# GJA1 (Gap junction alpha-1 protein), Sus scrofa

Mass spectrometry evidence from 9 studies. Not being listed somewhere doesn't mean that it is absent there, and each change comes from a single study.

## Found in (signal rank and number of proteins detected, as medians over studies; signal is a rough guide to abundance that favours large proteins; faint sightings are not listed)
  caudate nucleus | no. 620 of 5100 (1 study)
  pancreatic ductal organoids | no. 1100 of 8300 (1 study)
  cerebral cortex | no. 820 of 4600 (1 study)
  granulosa cells | no. 770 of 3700 (2 studies, 530 to 1000)
  left atrium | no. 920 of 5200 (1 study)
  right atrium | no. 1000 of 5200 (1 study)
  heart left ventricle | no. 730 of 2400 (2 studies, 650 to 810)
  right ventricle | no. 1200 of 5000 (1 study)
  left ventricle | no. 1400 of 5000 (1 study)
  anterior pituitary cells | no. 2400 of 6400 (1 study)
  endometrium | no. 3400 of 5100 (1 study)